# MCM6, DNA helicase, Chlorocebus sabaeus [A0A0D9RUU0]

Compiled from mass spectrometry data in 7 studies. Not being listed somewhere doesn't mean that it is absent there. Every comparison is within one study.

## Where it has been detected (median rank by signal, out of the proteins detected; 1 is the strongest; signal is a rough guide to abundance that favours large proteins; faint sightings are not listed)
- Vero E6 cells (Chlorocebus sabaeus with Severe acute respiratory syndrome coronavirus 2): #240 of 2900 (6 studies, 130 to 970)
- Vero E6 cells: #520 of 5100 (2 studies, 140 to 890)
- COS-7 cells: #640 of 7900 (1 study)